**Plasma proteome of male Göttingen minipigs 10 days after 2.1 Gy total body irradiation**

Male Göttingen minipigs were given 2.1 Gy of whole-body gamma irradiation. Plasma drawn 10 days later was compared with plasma from the same animals before exposure. At this dose, blood cell counts fall over the following weeks as the bone marrow and lymphoid tissue are damaged by radiation.

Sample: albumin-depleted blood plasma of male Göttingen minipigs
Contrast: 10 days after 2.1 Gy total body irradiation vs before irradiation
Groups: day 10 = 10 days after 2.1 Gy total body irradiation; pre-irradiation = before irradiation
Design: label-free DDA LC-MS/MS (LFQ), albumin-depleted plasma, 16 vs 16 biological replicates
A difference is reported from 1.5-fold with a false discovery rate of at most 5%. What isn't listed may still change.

Of 133 proteins tested, 1 was higher and 4 lower in “day 10” than in “pre-irradiation”.

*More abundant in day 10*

| Symbol | Protein id | Description | Factor | q |
| --- | --- | --- | --- | --- |
| HBB | A0A5G2QRW3 | Hemoglobin, beta | 7.7x | 0.01 |

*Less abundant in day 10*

| Id | Accession | Protein name | Factor | q |
| --- | --- | --- | --- | --- |
| JCHAIN | A0A8D1B184 | Joining chain of multimeric IgA and IgM | 2.1x | 0.0003 |
| A0A287ANX9 | A0A287ANX9 | Ig-like domain-containing protein | 1.9x | 0.03 |
| CD5L | F1RN76 | CD5 molecule like | 1.9x | 0.0003 |
| IGHM | A0A287ALC1 | Immunoglobulin heavy constant mu | 1.8x | 0.007 |

Hemoglobin beta rose nearly eightfold. Free hemoglobin in plasma can come from hemolysis or bleeding in the animal, but it can also come from red cells lysing during blood collection. IgM heavy chain and the joining chain of IgA and IgM fell, in line with loss of radiosensitive B cells. CD5L, an IgM-associated protein made mainly by macrophages, also fell.